## A0A7N9DET8 Cytochrome c oxidase subunit, Macaca fascicularis

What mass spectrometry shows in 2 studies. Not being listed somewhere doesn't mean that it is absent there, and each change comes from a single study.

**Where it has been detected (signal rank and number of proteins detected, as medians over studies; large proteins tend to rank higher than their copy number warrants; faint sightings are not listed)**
- cerebral cortex; rank 510 of 5300 (1 study)
- spinal cord; rank 910 of 5200 (1 study)

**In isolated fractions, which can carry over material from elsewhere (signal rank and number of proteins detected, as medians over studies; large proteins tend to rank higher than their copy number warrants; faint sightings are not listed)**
- cerebral cortex, synaptosomes; rank 630 of 7900 (1 study)